# Uncharacterized protein C17D1.05 (SPBC17D1.05) in Schizosaccharomyces pombe

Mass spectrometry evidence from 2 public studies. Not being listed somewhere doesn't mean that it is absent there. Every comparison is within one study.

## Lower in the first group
• Schizosaccharomyces pombe whole-cell lysates | phosphate-free medium for 8 h vs before starvation | 2.4x
• Schizosaccharomyces pombe whole-cell lysates | phosphate-free medium for 12 h vs before starvation | 2.8x
• Schizosaccharomyces pombe whole-cell lysates | phosphate-free medium for 24 h vs before starvation | 4.2x
• culture medium of Schizosaccharomyces pombe cells grown in defined synthetic medium for 12 h | phosphate starvation for 12 h vs phosphate-replete medium | 2.4x (n=3)